## Glutamine synthetase (VIT_14s0006g00350) in Vitis vinifera

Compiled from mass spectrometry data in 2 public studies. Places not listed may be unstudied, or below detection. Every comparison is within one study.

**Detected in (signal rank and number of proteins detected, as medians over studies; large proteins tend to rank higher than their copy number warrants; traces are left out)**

berry mesocarp [rank 300 of 1400 (1 study)]
leaf petiole (Vitis vinifera with Grapevine red blotch virus) [rank 580 of 4000 (1 study)]
young leaf (Vitis vinifera with Grapevine red blotch virus) [rank 470 of 2400 (1 study)]
young leaf [rank 530 of 2400 (1 study)]
leaf petiole [rank 710 of 3900 (1 study)]
leaf (Vitis vinifera with Grapevine red blotch virus) [rank 1300 of 3000 (1 study)]
leaf [rank 1500 of 2900 (1 study)]